**Rattus norvegicus Tmcc3 (Transmembrane and coiled-coil domain family 3)**

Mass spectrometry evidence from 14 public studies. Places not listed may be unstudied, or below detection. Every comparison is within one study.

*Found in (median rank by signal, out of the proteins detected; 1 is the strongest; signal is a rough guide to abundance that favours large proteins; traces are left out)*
* INS-1E cells	no. 2800 of 10000 (1 study)
* neurointermediate lobe of pituitary	no. 2700 of 7400 (2 studies, 2500 to 2900)
* PC12 cells	no. 2100 of 3600 (1 study)
* spinal cord	no. 2900 of 6700 (2 studies, 2100 to 3800)
* prostate	no. 2400 of 3900 (1 study)
* glomerulus	no. 3400 of 6200 (1 study)
* hippocampus	no. 3800 of 7300 (2 studies, 3500 to 4200)
* cultured neuronal cells	no. 3600 of 6300 (1 study)
* right atrium	no. 3700 of 5700 (1 study)
* trigeminal ganglion	no. 3400 of 4800 (1 study)
* left atrium	no. 3700 of 5600 (1 study)
* heart	no. 4200 of 6700 (1 study)

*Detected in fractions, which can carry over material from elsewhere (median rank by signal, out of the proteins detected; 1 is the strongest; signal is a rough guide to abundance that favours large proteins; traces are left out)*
* INS-1E cells, membranes	no. 1500 of 9300 (1 study)
* INS-1E cells, nucleus	no. 2500 of 9300 (1 study)

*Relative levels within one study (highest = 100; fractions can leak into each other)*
* fractions of INS-1E cells: membranes 100, nucleus 60, whole 47

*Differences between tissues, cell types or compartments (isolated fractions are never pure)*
* membrane fraction vs total lysate — Rattus norvegicus INS-1E cells — 1.7× higher (n=3)
* tubules vs glomeruli, after ex vivo perifusion — Rattus norvegicus — 4.8× lower (n=3)